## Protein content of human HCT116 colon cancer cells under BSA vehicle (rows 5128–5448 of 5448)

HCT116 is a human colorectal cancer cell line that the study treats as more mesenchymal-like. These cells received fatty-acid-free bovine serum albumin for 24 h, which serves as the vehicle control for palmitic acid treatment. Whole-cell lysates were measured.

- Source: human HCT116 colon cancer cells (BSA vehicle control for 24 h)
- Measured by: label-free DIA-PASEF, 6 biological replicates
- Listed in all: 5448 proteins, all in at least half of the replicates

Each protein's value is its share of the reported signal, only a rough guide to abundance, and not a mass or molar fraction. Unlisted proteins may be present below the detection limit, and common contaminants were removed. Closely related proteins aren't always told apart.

5128. FANCA [O15360] [6.5 ppm, detected in 5 of 6]
5129. WWP2 [O00308] [6.5 ppm, detected in 3 of 6]
5130. NLRX1 [Q86UT6] [6.5 ppm]
5131. NFATC1 [O95644] [6.5 ppm]
5132. LETMD1 [Q6P1Q0] [6.5 ppm]
5133. MCM10 [Q7L590] [6.5 ppm]
5134. ZNF644 [Q9H582] [6.5 ppm, detected in 4 of 6]
5135. BRD7 [Q9NPI1] [6.4 ppm]
5136. GSE1 [Q14687] [6.4 ppm]
5137. KDM5C [P41229] [6.4 ppm, detected in 5 of 6]
5138. ROR2 [Q01974] [6.4 ppm]
5139. KLHL11 [Q9NVR0] [6.4 ppm]
5140. TADA2B [Q86TJ2] [6.4 ppm]
5141. SAMD4B [Q5PRF9] [6.4 ppm]
5142. RIOK3 [O14730] [6.4 ppm, detected in 5 of 6]
5143. MAU2 [Q9Y6X3] [6.4 ppm]
5144. ZC2HC1A [Q96GY0] [6.3 ppm]
5145. IFT74 [Q96LB3] [6.3 ppm]
5146. DTNBP1 [Q96EV8] [6.3 ppm, detected in 4 of 6]
5147. WDSUB1 [Q8N9V3] [6.3 ppm, detected in 5 of 6]
5148. SYNRG [Q9UMZ2] [6.3 ppm, detected in 3 of 6]
5149. ZBTB11 [O95625] [6.3 ppm, detected in 5 of 6]
5150. CIC [Q96RK0] [6.3 ppm, detected in 5 of 6]
5151. ABL2 [P42684] [6.2 ppm]
5152. ARMC9 [Q7Z3E5] [6.2 ppm]
5153. PIAS4 [Q8N2W9] [6.2 ppm, detected in 4 of 6]
5154. ADNP2 [Q6IQ32] [6.2 ppm, detected in 5 of 6]
5155. KIF18B [Q86Y91] [6.2 ppm, detected in 4 of 6]
5156. PLEKHA5 [Q9HAU0] [6.2 ppm, detected in 5 of 6]
5157. NAXD [Q8IW45] [6.2 ppm]
5158. UNC13D [Q70J99] [6.2 ppm, detected in 5 of 6]
5159. PDK2 [Q15119] [6.1 ppm, detected in 5 of 6]
5160. DPH6 [Q7L8W6] [6.1 ppm]
5161. SEPTIN6 [Q14141] [6.1 ppm]
5162. WDR37 [Q9Y2I8] [6.1 ppm, detected in 3 of 6]
5163. GEN1 [Q17RS7] [6.1 ppm]
5164. PRSS8 [Q16651] [6.1 ppm, detected in 4 of 6]
5165. MOSPD2 [Q8NHP6] [6 ppm]
5166. RAB31 [Q13636] [6 ppm]
5167. NADSYN1 [Q6IA69] [6 ppm]
5168. ZNHIT6 [Q9NWK9] [6 ppm, detected in 3 of 6]
5169. XYLT2 [Q9H1B5] [6 ppm, detected in 5 of 6]
5170. AMMECR1L [Q6DCA0] [6 ppm, detected in 5 of 6]
5171. MCC [P23508] [6 ppm]
5172. STEAP1 [Q9UHE8] [6 ppm, detected in 5 of 6]
5173. JADE3 [Q92613] [6 ppm, detected in 5 of 6]
5174. TNS3 [Q68CZ2] [5.9 ppm, detected in 5 of 6]
5175. RGPD5 [Q99666] [5.9 ppm]
5176. SLC25A29 [Q8N8R3] [5.9 ppm, detected in 4 of 6]
5177. USP6NL [Q92738] [5.9 ppm]
5178. HFE [Q30201] [5.9 ppm]
5179. SP2 [Q02086] [5.9 ppm]
5180. NSMAF [Q92636] [5.9 ppm]
5181. HEATR5B [Q9P2D3] [5.9 ppm]
5182. Q6ZSR9 Uncharacterized protein FLJ45252 [5.8 ppm]
5183. SNTB1 [Q13884] [5.8 ppm]
5184. LIG4 [P49917] [5.8 ppm, detected in 3 of 6]
5185. FAAH [O00519] [5.8 ppm]
5186. UBQLN2 [Q9UHD9] [5.8 ppm]
5187. MROH1 [Q8NDA8] [5.8 ppm, detected in 5 of 6]
5188. CDAN1 [Q8IWY9] [5.8 ppm]
5189. VPS8 [Q8N3P4] [5.8 ppm]
5190. PIK3CA [P42336] [5.8 ppm, detected in 5 of 6]
5191. TMEM131 [Q92545] [5.7 ppm, detected in 3 of 6]
5192. TNRC6B [Q9UPQ9] [5.7 ppm, detected in 5 of 6]
5193. CHD7 [Q9P2D1] [5.7 ppm, detected in 5 of 6]
5194. ZNF385A [Q96PM9] [5.7 ppm, detected in 5 of 6]
5195. AVEN [Q9NQS1] [5.7 ppm]
5196. ARHGAP26 [Q9UNA1] [5.7 ppm, detected in 4 of 6]
5197. IGSF3 [O75054] [5.7 ppm]
5198. SVIL [O95425] [5.7 ppm, detected in 5 of 6]
5199. SPG7 [Q9UQ90] [5.6 ppm]
5200. EPM2AIP1 [Q7L775] [5.6 ppm, detected in 5 of 6]
5201. APOBEC3C [Q9NRW3] [5.6 ppm]
5202. ANKRD50 [Q9ULJ7] [5.6 ppm, detected in 5 of 6]
5203. COMTD1 [Q86VU5] [5.6 ppm]
5204. EHBP1 [Q8NDI1] [5.6 ppm, detected in 5 of 6]
5205. REL [Q04864] [5.6 ppm, detected in 4 of 6]
5206. ZNF687 [Q8N1G0] [5.6 ppm]
5207. MADD [Q8WXG6] [5.6 ppm]
5208. AGTPBP1 [Q9UPW5] [5.6 ppm, detected in 3 of 6]
5209. LRR1 [Q96L50] [5.5 ppm]
5210. WDR91 [A4D1P6] [5.5 ppm]
5211. SLC7A11 [Q9UPY5] [5.5 ppm, detected in 3 of 6]
5212. RASAL2 [Q9UJF2] [5.5 ppm, detected in 5 of 6]
5213. OVCA2 [Q8WZ82] [5.5 ppm, detected in 5 of 6]
5214. HEMK2 [Q9Y5N5] [5.5 ppm, detected in 5 of 6]
5215. RBM45 [Q8IUH3] [5.5 ppm, detected in 3 of 6]
5216. PAXIP1 [Q6ZW49] [5.4 ppm, detected in 5 of 6]
5217. ZNF217 [O75362] [5.4 ppm, detected in 5 of 6]
5218. ERBB2 [P04626] [5.4 ppm, detected in 5 of 6]
5219. TMEM132A [Q24JP5] [5.4 ppm]
5220. SMG5 [Q9UPR3] [5.4 ppm, detected in 5 of 6]
5221. PAK6 [Q9NQU5] [5.4 ppm, detected in 4 of 6]
5222. NTAQ1 [Q96HA8] [5.3 ppm, detected in 5 of 6]
5223. DLG5 [Q8TDM6] [5.3 ppm, detected in 5 of 6]
5224. NAAA [Q02083] [5.3 ppm, detected in 5 of 6]
5225. MGAT5 [Q09328] [5.3 ppm, detected in 5 of 6]
5226. RTTN [Q86VV8] [5.3 ppm]
5227. KATNB1 [Q9BVA0] [5.2 ppm, detected in 3 of 6]
5228. STARD7 [Q9NQZ5] [5.2 ppm]
5229. L1CAM [P32004] [5.2 ppm]
5230. ARRB1 [P49407] [5.2 ppm]
5231. C2CD2 [Q9Y426] [5.2 ppm, detected in 5 of 6]
5232. RPS6KB2 [Q9UBS0] [5.1 ppm, detected in 5 of 6]
5233. SIN3B [O75182] [5.1 ppm, detected in 5 of 6]
5234. CIB1 [Q99828] [5.1 ppm]
5235. BRD3 [Q15059] [5.1 ppm]
5236. PDE4DIP [Q5VU43] [5.1 ppm, detected in 5 of 6]
5237. SESN2 [P58004] [5.1 ppm, detected in 5 of 6]
5238. SPTBN2 [O15020] [5.1 ppm]
5239. SDF2 [Q99470] [5.1 ppm, detected in 4 of 6]
5240. HAUS1 [Q96CS2] [5.1 ppm, detected in 3 of 6]
5241. GPRC5C [Q9NQ84] [5.1 ppm, detected in 5 of 6]
5242. YOD1 [Q5VVQ6] [5.1 ppm]
5243. POMK [Q9H5K3] [5.1 ppm, detected in 5 of 6]
5244. MAX [P61244] [5 ppm, detected in 3 of 6]
5245. CXXC1 [Q9P0U4] [5 ppm]
5246. ZZEF1 [O43149] [5 ppm]
5247. USP25 [Q9UHP3] [5 ppm, detected in 5 of 6]
5248. SKI [P12755] [5 ppm]
5249. IRS1 [P35568] [5 ppm]
5250. ARHGAP32 [A7KAX9] [5 ppm, detected in 4 of 6]
5251. GPR180 [Q86V85] [5 ppm]
5252. MGMT [P16455] [4.9 ppm, detected in 4 of 6]
5253. CORO2A [Q92828] [4.9 ppm, detected in 5 of 6]
5254. CCDC71L [Q8N9Z2] [4.8 ppm]
5255. AIF1L [Q9BQI0] [4.8 ppm, detected in 5 of 6]
5256. WDR47 [O94967] [4.8 ppm]
5257. ATG2A [Q2TAZ0] [4.8 ppm, detected in 5 of 6]
5258. KLHL12 [Q53G59] [4.8 ppm, detected in 5 of 6]
5259. CNNM4 [Q6P4Q7] [4.8 ppm]
5260. SARG [Q9BW04] [4.8 ppm, detected in 3 of 6]
5261. TCEAL4 [Q96EI5] [4.8 ppm, detected in 4 of 6]
5262. PBX2 [P40425] [4.7 ppm, detected in 5 of 6]
5263. AP5B1 [Q2VPB7] [4.7 ppm]
5264. CDC42EP1 [Q00587] [4.7 ppm]
5265. BEND3 [Q5T5X7] [4.7 ppm, detected in 3 of 6]
5266. LMO7 [Q8WWI1] [4.7 ppm, detected in 3 of 6]
5267. NEO1 [Q92859] [4.7 ppm]
5268. TTL [Q8NG68] [4.7 ppm, detected in 4 of 6]
5269. OXNAD1 [Q96HP4] [4.7 ppm, detected in 5 of 6]
5270. FANCG [O15287] [4.7 ppm, detected in 5 of 6]
5271. CRELD1 [Q96HD1] [4.7 ppm, detected in 5 of 6]
5272. DPP8 [Q6V1X1] [4.6 ppm]
5273. PANX1 [Q96RD7] [4.6 ppm, detected in 5 of 6]
5274. KHDC4 [Q7Z7F0] [4.6 ppm, detected in 5 of 6]
5275. DDHD2 [O94830] [4.6 ppm, detected in 5 of 6]
5276. TSC22D4 [Q9Y3Q8] [4.6 ppm, detected in 4 of 6]
5277. SLC25A40 [Q8TBP6] [4.6 ppm, detected in 3 of 6]
5278. SLC27A3 [Q5K4L6] [4.6 ppm, detected in 5 of 6]
5279. COG8 [Q96MW5] [4.5 ppm]
5280. NGLY1 [Q96IV0] [4.5 ppm, detected in 4 of 6]
5281. CNOT4 [O95628] [4.5 ppm]
5282. DDX3Y [O15523] [4.5 ppm, detected in 3 of 6]
5283. RBM41 [Q96IZ5] [4.5 ppm, detected in 5 of 6]
5284. GPATCH11 [Q8N954] [4.5 ppm]
5285. ZBTB20 [Q9HC78] [4.5 ppm]
5286. PIK3C2B [O00750] [4.5 ppm, detected in 4 of 6]
5287. MYO5A [Q9Y4I1] [4.5 ppm, detected in 5 of 6]
5288. ATP2B4 [P23634] [4.5 ppm]
5289. LCMT2 [O60294] [4.4 ppm]
5290. COBL [O75128] [4.4 ppm, detected in 5 of 6]
5291. ARAP3 [Q8WWN8] [4.4 ppm, detected in 4 of 6]
5292. GCC2 [Q8IWJ2] [4.3 ppm]
5293. OBI1 [Q5W0B1] [4.3 ppm, detected in 5 of 6]
5294. TTC7B [Q86TV6] [4.3 ppm, detected in 4 of 6]
5295. TRAPPC10 [P48553] [4.3 ppm, detected in 4 of 6]
5296. ALAD [P13716] [4.3 ppm, detected in 4 of 6]
5297. PIGO [Q8TEQ8] [4.3 ppm, detected in 5 of 6]
5298. KIFAP3 [Q92845] [4.3 ppm, detected in 5 of 6]
5299. B3GNT3 [Q9Y2A9] [4.2 ppm, detected in 3 of 6]
5300. MAP4K3 [Q8IVH8] [4.2 ppm]
5301. HMG20A [Q9NP66] [4.2 ppm, detected in 4 of 6]
5302. USP28 [Q96RU2] [4.1 ppm, detected in 5 of 6]
5303. WDR81 [Q562E7] [4.1 ppm, detected in 5 of 6]
5304. PDSS2 [Q86YH6] [4.1 ppm, detected in 5 of 6]
5305. TBC1D13 [Q9NVG8] [4.1 ppm, detected in 5 of 6]
5306. VPS13A [Q96RL7] [4 ppm, detected in 4 of 6]
5307. RIOX1 [Q9H6W3] [4 ppm, detected in 4 of 6]
5308. PTEN [P60484] [4 ppm, detected in 5 of 6]
5309. BAG1 [Q99933] [4 ppm, detected in 5 of 6]
5310. PTPN14 [Q15678] [4 ppm, detected in 3 of 6]
5311. PRAG1 [Q86YV5] [4 ppm]
5312. PCNX3 [Q9H6A9] [4 ppm, detected in 5 of 6]
5313. MEAF6 [Q9HAF1] [3.9 ppm]
5314. CRTC2 [Q53ET0] [3.9 ppm, detected in 5 of 6]
5315. LRATD2 [Q96KN1] [3.9 ppm, detected in 4 of 6]
5316. METTL21A [Q8WXB1] [3.8 ppm, detected in 5 of 6]
5317. PRXL2A [Q9BRX8] [3.8 ppm, detected in 5 of 6]
5318. WDFY3 [Q8IZQ1] [3.8 ppm, detected in 4 of 6]
5319. EPHB2 [P29323] [3.8 ppm, detected in 3 of 6]
5320. TMEM38B [Q9NVV0] [3.8 ppm, detected in 4 of 6]
5321. SIX4 [Q9UIU6] [3.8 ppm]
5322. GMEB2 [Q9UKD1] [3.8 ppm, detected in 4 of 6]
5323. SAP30 [O75446] [3.7 ppm, detected in 5 of 6]
5324. USP1 [O94782] [3.7 ppm, detected in 5 of 6]
5325. RAB28 [P51157] [3.7 ppm, detected in 5 of 6]
5326. STIL [Q15468] [3.7 ppm, detected in 4 of 6]
5327. CHKA [P35790] [3.7 ppm, detected in 4 of 6]
5328. KMT2A [Q03164] [3.7 ppm]
5329. HUS1 [O60921] [3.7 ppm]
5330. SLC29A2 [Q14542] [3.6 ppm, detected in 4 of 6]
5331. BECN1 [Q14457] [3.6 ppm, detected in 3 of 6]
5332. RABGAP1 [Q9Y3P9] [3.6 ppm]
5333. PICK1 [Q9NRD5] [3.5 ppm, detected in 5 of 6]
5334. RBM23 [Q86U06] [3.5 ppm, detected in 4 of 6]
5335. CLK2 [P49760] [3.5 ppm, detected in 5 of 6]
5336. SLC30A6 [Q6NXT4] [3.5 ppm, detected in 3 of 6]
5337. CDK13 [Q14004] [3.5 ppm]
5338. PPP1R9A [Q9ULJ8] [3.5 ppm, detected in 4 of 6]
5339. GMNN [O75496] [3.5 ppm, detected in 5 of 6]
5340. PLIN2 [Q99541] [3.5 ppm, detected in 4 of 6]
5341. COQ7 [Q99807] [3.5 ppm]
5342. KLHL18 [O94889] [3.5 ppm, detected in 3 of 6]
5343. OTUB2 [Q96DC9] [3.5 ppm, detected in 3 of 6]
5344. CNKSR1 [Q969H4] [3.5 ppm, detected in 4 of 6]
5345. AKAP10 [O43572] [3.5 ppm, detected in 4 of 6]
5346. PMF1 [Q6P1K2] [3.4 ppm, detected in 4 of 6]
5347. PRKAG2 [Q9UGJ0] [3.4 ppm, detected in 4 of 6]
5348. COBLL1 [Q53SF7] [3.4 ppm, detected in 4 of 6]
5349. ATP11B [Q9Y2G3] [3.3 ppm, detected in 5 of 6]
5350. LARP1B [Q659C4] [3.3 ppm]
5351. CWF19L2 [Q2TBE0] [3.3 ppm, detected in 5 of 6]
5352. STXBP5 [Q5T5C0] [3.3 ppm]
5353. CTSL [P07711] [3.3 ppm, detected in 5 of 6]
5354. TAF3 [Q5VWG9] [3.3 ppm]
5355. WRAP73 [Q9P2S5] [3.2 ppm, detected in 5 of 6]
5356. ASB3 [Q9Y575] [3.2 ppm, detected in 5 of 6]
5357. TUBGCP6 [Q96RT7] [3.2 ppm, detected in 4 of 6]
5358. ZER1 [Q7Z7L7] [3.2 ppm, detected in 4 of 6]
5359. MED13 [Q9UHV7] [3.1 ppm]
5360. RSBN1L [Q6PCB5] [3.1 ppm, detected in 4 of 6]
5361. DTX3L [Q8TDB6] [3.1 ppm, detected in 4 of 6]
5362. CHML [P26374] [3 ppm, detected in 5 of 6]
5363. KDM5A [P29375] [3 ppm, detected in 4 of 6]
5364. F8A1 [P23610] [3 ppm, detected in 3 of 6]
5365. TSC1 [Q92574] [3 ppm, detected in 4 of 6]
5366. ABAT [P80404] [3 ppm, detected in 3 of 6]
5367. GDE1 [Q9NZC3] [3 ppm, detected in 4 of 6]
5368. YIPF1 [Q9Y548] [2.9 ppm, detected in 5 of 6]
5369. ISG20L2 [Q9H9L3] [2.9 ppm, detected in 4 of 6]
5370. SMYD4 [Q8IYR2] [2.9 ppm, detected in 3 of 6]
5371. CASTOR2 [A6NHX0] [2.8 ppm, detected in 5 of 6]
5372. SHROOM1 [Q2M3G4] [2.8 ppm, detected in 4 of 6]
5373. ZNF592 [Q92610] [2.8 ppm, detected in 5 of 6]
5374. HERC1 [Q15751] [2.8 ppm, detected in 5 of 6]
5375. KDM4B [O94953] [2.8 ppm, detected in 5 of 6]
5376. PARP9 [Q8IXQ6] [2.8 ppm, detected in 4 of 6]
5377. CCDC12 [Q8WUD4] [2.8 ppm, detected in 5 of 6]
5378. ELP4 [Q96EB1] [2.7 ppm, detected in 4 of 6]
5379. MCUB [Q9NWR8] [2.7 ppm, detected in 4 of 6]
5380. TUBE1 [Q9UJT0] [2.7 ppm, detected in 4 of 6]
5381. CHEK2 [O96017] [2.6 ppm, detected in 4 of 6]
5382. RNF149 [Q8NC42] [2.6 ppm, detected in 3 of 6]
5383. TEX2 [Q8IWB9] [2.5 ppm, detected in 3 of 6]
5384. ARHGEF11 [O15085] [2.5 ppm, detected in 4 of 6]
5385. GXYLT1 [Q4G148] [2.5 ppm, detected in 4 of 6]
5386. TANGO6 [Q9C0B7] [2.5 ppm, detected in 3 of 6]
5387. STEAP2 [Q8NFT2] [2.5 ppm, detected in 3 of 6]
5388. MLX [Q9UH92] [2.5 ppm, detected in 5 of 6]
5389. TANC1 [Q9C0D5] [2.5 ppm, detected in 4 of 6]
5390. GALNT6 [Q8NCL4] [2.5 ppm, detected in 5 of 6]
5391. LIN54 [Q6MZP7] [2.4 ppm, detected in 3 of 6]
5392. FAM234A [Q9H0X4] [2.4 ppm, detected in 3 of 6]
5393. ERCC5 [P28715] [2.4 ppm, detected in 3 of 6]
5394. SATB2 [Q9UPW6] [2.4 ppm, detected in 3 of 6]
5395. FIRRM [Q9NSG2] [2.4 ppm, detected in 3 of 6]
5396. MACO1 [Q8N5G2] [2.3 ppm, detected in 4 of 6]
5397. KANK1 [Q14678] [2.2 ppm, detected in 3 of 6]
5398. ANKRD11 [Q6UB99] [2.2 ppm, detected in 4 of 6]
5399. KLHDC2 [Q9Y2U9] [2.2 ppm]
5400. RNF123 [Q5XPI4] [2.2 ppm, detected in 5 of 6]
5401. STYX [Q8WUJ0] [2.2 ppm, detected in 5 of 6]
5402. PMS1 [P54277] [2.2 ppm, detected in 4 of 6]
5403. ATF6 [P18850] [2.1 ppm, detected in 5 of 6]
5404. MBD1 [Q9UIS9] [2.1 ppm, detected in 3 of 6]
5405. DCAF11 [Q8TEB1] [2 ppm, detected in 5 of 6]
5406. TBCEL [Q5QJ74] [2 ppm, detected in 3 of 6]
5407. SLC1A3 [P43003] [2 ppm, detected in 3 of 6]
5408. MAGED1 [Q9Y5V3] [2 ppm, detected in 3 of 6]
5409. VPS13B [Q7Z7G8] [2 ppm, detected in 3 of 6]
5410. TMEM120A [Q9BXJ8] [2 ppm, detected in 3 of 6]
5411. IFT122 [Q9HBG6] [1.9 ppm, detected in 3 of 6]
5412. INPP4B [O15327] [1.9 ppm, detected in 3 of 6]
5413. ARG2 [P78540] [1.9 ppm, detected in 3 of 6]
5414. B3GLCT [Q6Y288] [1.9 ppm, detected in 5 of 6]
5415. TUSC2 [O75896] [1.8 ppm, detected in 5 of 6]
5416. FAM83B [Q5T0W9] [1.8 ppm, detected in 3 of 6]
5417. POLR2I [P36954] [1.8 ppm, detected in 4 of 6]
5418. BARD1 [Q99728] [1.8 ppm, detected in 3 of 6]
5419. CRADD [P78560] [1.8 ppm, detected in 4 of 6]
5420. ARHGAP45 [Q92619] [1.7 ppm, detected in 3 of 6]
5421. SYK [P43405] [1.7 ppm, detected in 3 of 6]
5422. FBXL8 [Q96CD0] [1.6 ppm, detected in 5 of 6]
5423. GLUL [P15104] [1.6 ppm, detected in 4 of 6]
5424. SULT2B1 [O00204] [1.5 ppm, detected in 3 of 6]
5425. LMF2 [Q9BU23] [1.5 ppm, detected in 3 of 6]
5426. ZSWIM6 [Q9HCJ5] [1.5 ppm, detected in 4 of 6]
5427. DOP1B [Q9Y3R5] [1.4 ppm, detected in 4 of 6]
5428. BLTP3B [A0JNW5] [1.4 ppm, detected in 3 of 6]
5429. ABHD5 [Q8WTS1] [1.4 ppm, detected in 3 of 6]
5430. CEP350 [Q5VT06] [1.3 ppm, detected in 5 of 6]
5431. ALKBH4 [Q9NXW9] [1.3 ppm, detected in 3 of 6]
5432. ACOT8 [O14734] [1.2 ppm, detected in 3 of 6]
5433. INO80 [Q9ULG1] [1.2 ppm, detected in 3 of 6]
5434. ARHGEF10L [Q9HCE6] [1.2 ppm, detected in 4 of 6]
5435. PLA2G15 [Q8NCC3] [1.2 ppm, detected in 3 of 6]
5436. ERO1B [Q86YB8] [1.1 ppm, detected in 3 of 6]
5437. PYGO2 [Q9BRQ0] [1.1 ppm, detected in 4 of 6]
5438. HDAC7 [Q8WUI4] [1.1 ppm, detected in 5 of 6]
5439. SUSD2 [Q9UGT4] [1.1 ppm, detected in 4 of 6]
5440. NAT1 [P18440] [1 ppm, detected in 3 of 6]
5441. ADCK5 [Q3MIX3] [1 ppm, detected in 3 of 6]
5442. CDK5RAP2 [Q96SN8] [0.93 ppm, detected in 3 of 6]
5443. POLG2 [Q9UHN1] [0.9 ppm, detected in 3 of 6]
5444. JUN [P05412] [0.9 ppm, detected in 3 of 6]
5445. TTC12 [Q9H892] [0.88 ppm, detected in 3 of 6]
5446. UBE2L6 [O14933] [0.62 ppm, detected in 3 of 6]
5447. BRWD1 [Q9NSI6] [0.46 ppm, detected in 3 of 6]
5448. UBXN8 [O00124] [0.45 ppm, detected in 3 of 6]